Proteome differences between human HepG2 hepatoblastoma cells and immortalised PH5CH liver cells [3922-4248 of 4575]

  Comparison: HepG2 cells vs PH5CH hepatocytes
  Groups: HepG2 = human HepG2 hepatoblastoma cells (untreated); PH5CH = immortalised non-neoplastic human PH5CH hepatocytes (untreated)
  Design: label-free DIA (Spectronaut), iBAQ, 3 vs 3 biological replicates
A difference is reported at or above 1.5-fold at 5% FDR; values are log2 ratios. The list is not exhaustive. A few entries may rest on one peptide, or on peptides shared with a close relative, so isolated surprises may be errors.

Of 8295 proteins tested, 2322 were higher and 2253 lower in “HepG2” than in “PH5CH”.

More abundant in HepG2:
Symbol	Protein	Log2 fold change	Consistent replicates
SEC61A1	Protein transport protein Sec61 subunit alpha isoform 1	+0.8	3/3
MRPS10	Small ribosomal subunit protein uS10m	+0.8	3/3
ASCC3	Activating signal cointegrator 1 complex subunit 3	+0.8	3/3
PKP2	Plakophilin-2	+0.8	3/3
GTF3C1	General transcription factor 3C polypeptide 1	+0.8	3/3
SORBS3	Vinexin	+0.8	3/3
AKR7A3	Aldo-keto reductase family 7 member A3	+0.8	3/3
AKAP8L	A-kinase anchor protein 8-like	+0.8	3/3
FBXO30	F-box only protein 30	+0.8	3/3
PUS7L	Pseudouridylate synthase PUS7L	+0.8	3/3
DCPS	m7GpppX diphosphatase	+0.8	3/3
OXA1L	Mitochondrial inner membrane protein OXA1L	+0.8	3/3
PLEKHA6	Pleckstrin homology domain-containing family A member 6	+0.8	3/3
USO1	General vesicular transport factor p115	+0.8	3/3
RPS6KB1	Ribosomal protein S6 kinase beta-1	+0.8	3/3
COPG1	Coatomer subunit gamma-1	+0.8	3/3
DDX54	ATP-dependent RNA helicase DDX54	+0.8	3/3
PBX2	Pre-B-cell leukemia transcription factor 2	+0.8	3/3
FOXP4	Forkhead box protein P4	+0.8	3/3
ANAPC2	Anaphase-promoting complex subunit 2	+0.8	3/3
FCSK	L-fucose kinase	+0.8	3/3
NCKIPSD	NCK-interacting protein with SH3 domain	+0.8	3/3
MRPL20	Large ribosomal subunit protein bL20m	+0.8	3/3
ACD	Adrenocortical dysplasia protein homolog	+0.8	3/3
POLG2	DNA polymerase subunit gamma-2	+0.8	3/3
LAMTOR3	Ragulator complex protein LAMTOR3	+0.8	3/3
STAMBPL1	AMSH-like protease	+0.8	3/3
CHKB	Choline/ethanolamine kinase	+0.8	3/3
WRNIP1	ATPase WRNIP1	+0.8	3/3
PGD	6-phosphogluconate dehydrogenase, decarboxylating	+0.8	3/3
MOCS1	Molybdenum cofactor biosynthesis protein 1	+0.8	3/3
RNF114	E3 ubiquitin-protein ligase RNF114	+0.8	3/3
DDX39B	Spliceosome RNA helicase DDX39B	+0.8	3/3
CASK	Peripheral plasma membrane protein CASK	+0.8	3/3
GOT1	Aspartate aminotransferase, cytoplasmic	+0.8	3/3
CCDC47	PAT complex subunit CCDC47	+0.8	3/3
DCP1A	mRNA-decapping enzyme 1A	+0.8	3/3
MRPL21	Large ribosomal subunit protein bL21m	+0.8	3/3
WDR37	WD repeat-containing protein 37	+0.8	3/3
CRAT	Carnitine O-acetyltransferase	+0.8	3/3
SPCS2	Signal peptidase complex subunit 2	+0.8	3/3
VPS13C	Intermembrane lipid transfer protein VPS13C	+0.8	3/3
CCDC43	Coiled-coil domain-containing protein 43	+0.8	3/3
FARSB	Phenylalanine--tRNA ligase beta subunit	+0.8	3/3
SHMT2	Serine hydroxymethyltransferase, mitochondrial	+0.8	3/3
STAMBP	STAM-binding protein	+0.8	3/3
MRPL24	Large ribosomal subunit protein uL24m	+0.8	3/3
CAAP1	Caspase activity and apoptosis inhibitor 1	+0.8	3/3
DAZAP1	DAZ-associated protein 1	+0.8	3/3
HIRA	Protein HIRA	+0.8	3/3
PAK1IP1	p21-activated protein kinase-interacting protein 1	+0.8	3/3
NGDN	Neuroguidin	+0.8	3/3
HSCB	Iron-sulfur cluster co-chaperone protein HscB	+0.8	3/3
OSTM1	Osteopetrosis-associated transmembrane protein 1	+0.8	3/3
CTNNBL1	Beta-catenin-like protein 1	+0.8	3/3
GTF3C2	General transcription factor 3C polypeptide 2	+0.8	3/3
UNG	Uracil-DNA glycosylase	+0.8	3/3
TMEM258	Dolichyl-diphosphooligosaccharide--protein glycosyltransferase subunit TMEM258	+0.7	3/3
MRPL2	Large ribosomal subunit protein uL2m	+0.7	3/3
GEMIN7	Gem-associated protein 7	+0.7	3/3
CENPV	Centromere protein V	+0.7	3/3
GRAMD1A	Protein Aster-A	+0.7	3/3
LGMN	Legumain	+0.7	3/3
EPDR1	Mammalian ependymin-related protein 1	+0.7	3/3
MRPS31	Small ribosomal subunit protein mS31	+0.7	3/3
SOS1	Son of sevenless homolog 1	+0.7	3/3
EPS8	Epidermal growth factor receptor kinase substrate 8	+0.7	3/3
MAPDA	N6-Methyl-AMP deaminase	+0.7	3/3
ALKBH1	Nucleic acid dioxygenase ALKBH1	+0.7	3/3
C6orf120	UPF0669 protein C6orf120	+0.7	3/3
CWF19L2	CWF19-like protein 2	+0.7	3/3
IARS1	Isoleucine--tRNA ligase, cytoplasmic	+0.7	3/3
MRPL47	Large ribosomal subunit protein uL29m	+0.7	3/3
TECR	Very-long-chain enoyl-CoA reductase	+0.7	3/3
EIF1	Eukaryotic translation initiation factor 1	+0.7	3/3
PPWD1	Peptidylprolyl isomerase domain and WD repeat-containing protein 1	+0.7	3/3
ALDH3B1	Aldehyde dehydrogenase family 3 member B1	+0.7	3/3
SKIC3	Superkiller complex protein 3	+0.7	3/3
MCCC1	Methylcrotonoyl-CoA carboxylase subunit alpha, mitochondrial	+0.7	3/3
COPA	Coatomer subunit alpha	+0.7	3/3
DDX49	Probable ATP-dependent RNA helicase DDX49	+0.7	3/3
NFKBIA	NF-kappa-B inhibitor alpha	+0.7	3/3
STRBP	Spermatid perinuclear RNA-binding protein	+0.7	3/3
SMARCD2	SWI/SNF-related matrix-associated actin-dependent regulator of chromatin subfamily D member 2	+0.7	3/3
MRPL17	Large ribosomal subunit protein bL17m	+0.7	3/3
ATP5PO	ATP synthase peripheral stalk subunit OSCP, mitochondrial	+0.7	3/3
ARB2A	Cotranscriptional regulator ARB2A	+0.7	3/3
ACTR5	Actin-related protein 5	+0.7	3/3
GTPBP1	GTP-binding protein 1	+0.7	3/3
HIKESHI	Protein Hikeshi	+0.7	3/3
SLC30A6	Zinc transporter 6	+0.7	3/3
LETMD1	LETM1 domain-containing protein 1	+0.7	3/3
DPH5	Diphthine methyl ester synthase	+0.7	3/3
GOT2	Aspartate aminotransferase, mitochondrial	+0.7	3/3
MRPL22	Large ribosomal subunit protein uL22m	+0.7	3/3
RINT1	RAD50-interacting protein 1	+0.7	3/3
CEPT1	Choline/ethanolaminephosphotransferase 1	+0.7	3/3
SUPT20H	Transcription factor SPT20 homolog	+0.7	3/3
ACO2	Aconitate hydratase, mitochondrial	+0.7	3/3
SLC44A1	Choline transporter-like protein 1	+0.7	3/3
SUMF1	Formylglycine-generating enzyme	+0.7	3/3
UQCRQ	Cytochrome b-c1 complex subunit 8	+0.7	3/3
ZNF512B	Zinc finger protein 512B	+0.7	3/3
COPB1	Coatomer subunit beta	+0.7	3/3
CROT	Peroxisomal carnitine O-octanoyltransferase	+0.7	3/3
DHODH	Dihydroorotate dehydrogenase (quinone), mitochondrial	+0.7	3/3
NOP58	Nucleolar protein 58	+0.7	3/3
ASCC2	Activating signal cointegrator 1 complex subunit 2	+0.7	3/3
KIF13B	Kinesin-like protein KIF13B	+0.7	3/3
YIPF3	Protein YIPF3	+0.7	3/3
CSTF3	Cleavage stimulation factor subunit 3	+0.7	3/3
ASPHD1	Aspartate beta-hydroxylase domain-containing protein 1	+0.7	3/3
RNF214	RING finger protein 214	+0.7	3/3
DNAJB11	DnaJ homolog subfamily B member 11	+0.7	3/3
RPP40	Ribonuclease P protein subunit p40	+0.7	3/3
CDC42SE2	CDC42 small effector protein 2	+0.7	3/3
CXADR	Coxsackievirus and adenovirus receptor	+0.7	3/3
P4HA1	Prolyl 4-hydroxylase subunit alpha-1	+0.7	3/3
SAMM50	Sorting and assembly machinery component 50 homolog	+0.7	3/3
OXSR1	Serine/threonine-protein kinase OSR1	+0.7	3/3
CMPK1	UMP-CMP kinase	+0.7	3/3
RXRA	Retinoic acid receptor RXR-alpha	+0.7	3/3
PIGT	GPI-anchor transamidase component PIGT	+0.7	3/3
FKRP	Ribitol 5-phosphate transferase FKRP	+0.7	3/3
COX20	Cytochrome c oxidase assembly protein COX20, mitochondrial	+0.7	3/3
AUP1	Lipid droplet-regulating VLDL assembly factor AUP1	+0.7	3/3
SEC11A	Signal peptidase complex catalytic subunit SEC11A	+0.7	3/3
NOB1	RNA-binding protein NOB1	+0.7	3/3
GSS	Glutathione synthetase	+0.7	3/3
BOP1	Ribosome biogenesis protein BOP1	+0.7	3/3
COX7A2	Cytochrome c oxidase subunit 7A2, mitochondrial	+0.7	3/3
MLST8	Target of rapamycin complex subunit LST8	+0.7	3/3
NDUFV2	NADH dehydrogenase [ubiquinone] flavoprotein 2, mitochondrial	+0.7	3/3
SACM1L	Phosphatidylinositol-3-phosphatase SAC1	+0.7	3/3
OFD1	Centriole and centriolar satellite protein OFD1	+0.7	3/3
RAB6C	Ras-related protein Rab-6C	+0.7	3/3
TJP2	Tight junction protein 2	+0.7	3/3
FKBP10	Peptidyl-prolyl cis-trans isomerase FKBP10	+0.7	3/3
SART3	Spliceosome associated factor 3, U4/U6 recycling protein	+0.7	3/3
CDK12	Cyclin-dependent kinase 12	+0.7	3/3
PHB1	Prohibitin 1	+0.7	3/3
GOLT1B	Vesicle transport protein GOT1B	+0.7	3/3
EVA1A	Protein eva-1 homolog A	+0.7	3/3
STAT5A	Signal transducer and activator of transcription 5A	+0.7	3/3
THOC2	THO complex subunit 2	+0.7	3/3
MRPL1	Large ribosomal subunit protein uL1m	+0.7	3/3
SLC30A1	Proton-coupled zinc antiporter SLC30A1	+0.7	3/3
SNU13	NHP2-like protein 1	+0.7	3/3
DOCK6	Dedicator of cytokinesis protein 6	+0.7	3/3
PGAM5	Serine/threonine-protein phosphatase PGAM5, mitochondrial	+0.7	3/3
HEXB	Beta-hexosaminidase subunit beta	+0.7	3/3
FARSA	Phenylalanine--tRNA ligase alpha subunit	+0.7	3/3
NPEPPS	Puromycin-sensitive aminopeptidase	+0.7	3/3
EDC3	Enhancer of mRNA-decapping protein 3	+0.7	3/3
AIFM1	Apoptosis-inducing factor 1, mitochondrial	+0.7	3/3
RAB5A	Ras-related protein Rab-5A	+0.7	3/3
PIGK	GPI-anchor transamidase	+0.7	3/3
HNRNPR	Heterogeneous nuclear ribonucleoprotein R	+0.7	3/3
XRCC6	X-ray repair cross-complementing protein 6	+0.7	3/3
UFM1	Ubiquitin-fold modifier 1	+0.7	3/3
MTERF4	Transcription termination factor 4, mitochondrial	+0.7	3/3
RHOB	Rho-related GTP-binding protein RhoB	+0.7	3/3
IRF2BP1	Interferon regulatory factor 2-binding protein 1	+0.7	3/3

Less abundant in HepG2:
Gene name	Protein name	Log2 fold change	Consistent replicates
LRP8	Low-density lipoprotein receptor-related protein 8	-0.8	3/3
ACOT9	Acyl-coenzyme A thioesterase 9, mitochondrial	-0.8	3/3
ADARB1	Double-stranded RNA-specific editase 1	-0.7	3/3
TCEAL1	Transcription elongation factor A protein-like 1	-0.7	3/3
ZC2HC1A	Zinc finger C2HC domain-containing protein 1A	-0.7	3/3
NDUFB11	NADH dehydrogenase [ubiquinone] 1 beta subcomplex subunit 11, mitochondrial	-0.7	3/3
PGLS	6-phosphogluconolactonase	-0.7	3/3
AK6	Adenylate kinase isoenzyme 6	-0.7	3/3
TYK2	Non-receptor tyrosine-protein kinase TYK2	-0.7	3/3
FAM120A	Constitutive coactivator of PPAR-gamma-like protein 1	-0.7	3/3
PAXX	Protein PAXX	-0.7	3/3
TMEM179B	Transmembrane protein 179B	-0.7	3/3
AP4E1	AP-4 complex subunit epsilon-1	-0.7	3/3
MAP1S	Microtubule-associated protein 1S	-0.7	3/3
BCAS2	Pre-mRNA-splicing factor SPF27	-0.7	3/3
SLC7A6OS	Probable RNA polymerase II nuclear localization protein SLC7A6OS	-0.7	3/3
HSPA14	Heat shock 70 kDa protein 14	-0.7	3/3
PIK3R2	Phosphatidylinositol 3-kinase regulatory subunit beta	-0.7	3/3
USF1	Upstream stimulatory factor 1	-0.7	3/3
TIMM8A	Mitochondrial import inner membrane translocase subunit Tim8 A	-0.7	3/3
BCL2L13	Bcl-2-like protein 13	-0.7	3/3
NAA50	N-alpha-acetyltransferase 50	-0.7	3/3
TCOF1	Treacle protein	-0.7	3/3
KIF3B	Kinesin-like protein KIF3B	-0.7	3/3
CHMP4B	Charged multivesicular body protein 4b	-0.7	3/3
NXT1	NTF2-related export protein 1	-0.7	3/3
MICU1	Calcium uptake protein 1, mitochondrial	-0.7	3/3
RP2	Protein XRP2	-0.7	3/3
COQ10B	Coenzyme Q-binding protein COQ10 homolog B, mitochondrial	-0.7	3/3
NUP42	Nucleoporin NUP42	-0.7	3/3
TASOR2	Protein TASOR 2	-0.7	3/3
SARNP	SAP domain-containing ribonucleoprotein	-0.7	3/3
KRIT1	Krev interaction trapped protein 1	-0.7	3/3
TBCE	Tubulin-specific chaperone E	-0.7	3/3
COX17	Cytochrome c oxidase copper chaperone	-0.7	3/3
PKM	Pyruvate kinase PKM	-0.7	3/3
VAMP7	Vesicle-associated membrane protein 7	-0.7	3/3
CASP2	Caspase-2	-0.7	3/3
SLIT1	Slit homolog 1 protein	-0.7	3/3
ENOSF1	Mitochondrial enolase superfamily member 1	-0.7	3/3
PYGO2	Pygopus homolog 2	-0.7	3/3
GNA11	Guanine nucleotide-binding protein subunit alpha-11	-0.7	3/3
TNPO1	Transportin-1	-0.7	3/3
MED12	Mediator of RNA polymerase II transcription subunit 12	-0.7	3/3
NFYC	Nuclear transcription factor Y subunit gamma	-0.7	3/3
MKLN1	Muskelin	-0.7	3/3
PCNA	Proliferating cell nuclear antigen	-0.7	3/3
PPP3CA	Protein phosphatase 3 catalytic subunit alpha	-0.7	3/3
EPM2A	Laforin, isoform 9	-0.7	3/3
GAPVD1	GTPase-activating protein and VPS9 domain-containing protein 1	-0.7	3/3
LGALS3	Galectin-3	-0.7	3/3
ZMYND11	Zinc finger MYND domain-containing protein 11	-0.7	3/3
STX6	Syntaxin-6	-0.7	3/3
ABCB6	ATP-binding cassette sub-family B member 6	-0.7	3/3
YWHAG	14-3-3 protein gamma	-0.7	3/3
LCP1	Plastin-2	-0.7	3/3
DCTN4	Dynactin subunit 4	-0.7	3/3
IGFBP4	Insulin-like growth factor-binding protein 4	-0.7	3/3
ELOVL5	Very long chain fatty acid elongase 5	-0.7	3/3
NFU1	NFU1 iron-sulfur cluster scaffold homolog, mitochondrial	-0.7	3/3
RAB9A	Ras-related protein Rab-9A	-0.7	3/3
GPN3	GPN-loop GTPase 3	-0.7	3/3
DFFA	DNA fragmentation factor subunit alpha	-0.7	3/3
RXRB	Retinoic acid receptor RXR-beta	-0.7	3/3
NVL	Nuclear valosin-containing protein-like	-0.7	3/3
FHL3	Four and a half LIM domains protein 3	-0.7	3/3
LZTFL1	Leucine zipper transcription factor-like protein 1	-0.7	3/3
ARPC5L	Actin-related protein 2/3 complex subunit 5-like protein	-0.7	3/3
UBQLN4	Ubiquilin-4	-0.7	3/3
AP4M1	AP-4 complex subunit mu-1	-0.7	3/3
VAMP2	Vesicle-associated membrane protein 2	-0.7	3/3
SMC3	Structural maintenance of chromosomes protein 3	-0.7	3/3
RAB11A	Ras-related protein Rab-11A	-0.7	3/3
PANK3	Pantothenate kinase 3	-0.7	3/3
OAT	Ornithine aminotransferase, mitochondrial	-0.7	3/3
DCUN1D4	DCN1-like protein 4	-0.7	3/3
CREB1	Cyclic AMP-responsive element-binding protein 1	-0.7	3/3
YAP1	Transcriptional coactivator YAP1	-0.7	3/3
SLTM	SAFB-like transcription modulator	-0.7	3/3
NHSL3	NHS-like protein 3	-0.7	3/3
TUBB	Tubulin beta chain	-0.7	3/3
PQBP1	Polyglutamine-binding protein 1	-0.7	3/3
RBM10	RNA-binding protein 10	-0.7	3/3
SLC4A1AP	Kanadaptin	-0.7	3/3
POSTN	Periostin	-0.7	3/3
PUF60	Poly(U)-binding-splicing factor PUF60	-0.7	3/3
BRIP1	Fanconi anemia group J protein	-0.7	3/3
LRRC8A	Volume-regulated anion channel subunit LRRC8A	-0.7	3/3
ACTA1	Actin, alpha skeletal muscle	-0.7	3/3
SMAP	Small acidic protein	-0.7	3/3
RBM38	RNA-binding protein 38	-0.7	3/3
OSTF1	Osteoclast-stimulating factor 1	-0.7	3/3
TMF1	TATA element modulatory factor	-0.7	3/3
POLE	DNA polymerase epsilon catalytic subunit A	-0.7	3/3
UBXN7	UBX domain-containing protein 7	-0.7	3/3
NUFIP1	FMR1-interacting protein NUFIP1	-0.7	3/3
IFITM3	Interferon-induced transmembrane protein 3	-0.7	3/3
TFAP4	Transcription factor AP-4	-0.7	3/3
FAM177A1	Protein FAM177A1	-0.7	3/3
REXO4	RNA exonuclease 4	-0.7	3/3
KLHL42	Kelch-like protein 42	-0.7	3/3
CREBBP	CREB-binding protein	-0.7	3/3
AFF4	AF4/FMR2 family member 4	-0.7	3/3
TIPIN	TIMELESS-interacting protein	-0.7	3/3
ZFTRAF1	Zinc finger TRAF-type-containing protein 1	-0.7	3/3
STAM2	Signal transducing adapter molecule 2	-0.7	3/3
CALU	Calumenin	-0.7	3/3
NFIX	Nuclear factor 1 X-type	-0.7	3/3
ZYG11B	Protein zyg-11 homolog B	-0.7	3/3
PDCL	Phosducin-like protein	-0.7	3/3
ARFIP1	Arfaptin-1	-0.7	3/3
CNOT8	CCR4-NOT transcription complex subunit 8	-0.7	3/3
DCTN1	Dynactin subunit 1	-0.7	3/3
PYCARD	Apoptosis-associated speck-like protein containing a CARD	-0.7	3/3
GAK	Cyclin-G-associated kinase	-0.7	3/3
ORC6	Origin recognition complex subunit 6	-0.7	3/3
SRRM2	Serine/arginine repetitive matrix protein 2	-0.7	3/3
MTFR1	Mitochondrial fission regulator 1	-0.7	3/3
HCCS	Holocytochrome c-type synthase	-0.7	3/3
MOB1B	MOB kinase activator 1B	-0.7	3/3
SEC62	Translocation protein SEC62	-0.7	3/3
CAMLG	Guided entry of tail-anchored proteins factor CAMLG	-0.7	3/3
TMEM192	Transmembrane protein 192	-0.7	3/3
FXR1	RNA-binding protein FXR1	-0.7	3/3
ST3GAL4	CMP-N-acetylneuraminate-beta-galactosamide-alpha-2,3-sialyltransferase 4	-0.7	3/3
ACBD5	Acyl-CoA-binding domain-containing protein 5	-0.7	3/3
SLC35A2	UDP-galactose translocator	-0.7	3/3
NCOR1	Nuclear receptor corepressor 1	-0.7	3/3
PLS3	Plastin-3	-0.7	3/3
CTTN	Src substrate cortactin	-0.7	3/3
KPNB1	Importin subunit beta-1	-0.7	3/3
FAM3C	Protein FAM3C	-0.7	3/3
OVCA2	Esterase OVCA2	-0.7	3/3
FAM83H	Protein FAM83H	-0.7	3/3
HLA-A	HLA class I histocompatibility antigen, A alpha chain	-0.7	3/3
CGGBP1	CGG triplet repeat-binding protein 1	-0.7	3/3
PEX5	Peroxisomal targeting signal 1 receptor	-0.7	3/3
OSBPL11	Oxysterol-binding protein-related protein 11	-0.7	3/3
DTNBP1	Dysbindin	-0.7	3/3
RBX1	E3 ubiquitin-protein ligase RBX1	-0.7	3/3
GGCT	Gamma-glutamylcyclotransferase	-0.7	3/3
TRIM56	E3 ubiquitin-protein ligase TRIM56	-0.7	3/3
BCL7B	B-cell CLL/lymphoma 7 protein family member B	-0.7	3/3
NIPBL	Nipped-B-like protein	-0.7	3/3
PPIE	Peptidyl-prolyl cis-trans isomerase E	-0.7	3/3
KHSRP	Far upstream element-binding protein 2	-0.7	3/3
XPNPEP3	Xaa-Pro aminopeptidase 3	-0.7	3/3
QSER1	Glutamine and serine-rich protein 1	-0.7	3/3
HNRNPH3	Heterogeneous nuclear ribonucleoprotein H3	-0.7	3/3
SKP2	S-phase kinase-associated protein 2	-0.7	3/3
MSRA	Mitochondrial peptide methionine sulfoxide reductase	-0.7	3/3
VAMP3	Vesicle-associated membrane protein 3	-0.7	3/3
MRTFA	Myocardin-related transcription factor A	-0.7	3/3
YWHAQ	14-3-3 protein theta	-0.7	3/3
BLOC1S5	Biogenesis of lysosome-related organelles complex 1 subunit 5	-0.7	3/3
KIFBP	KIF-binding protein	-0.7	3/3
DGKA	Diacylglycerol kinase alpha	-0.7	3/3
NFYA	Nuclear transcription factor Y subunit alpha	-0.7	3/3
NMRAL1	NmrA-like family domain-containing protein 1	-0.7	3/3
RASA1	Ras GTPase-activating protein 1	-0.7	3/3
MEAF6	Chromatin modification-related protein MEAF6	-0.7	3/3
PPIAL4C	Peptidyl-prolyl cis-trans isomerase A-like 4C	-0.7	3/3
CETN3	Centrin-3	-0.7	3/3
EEF1B2	Elongation factor 1-beta	-0.7	3/3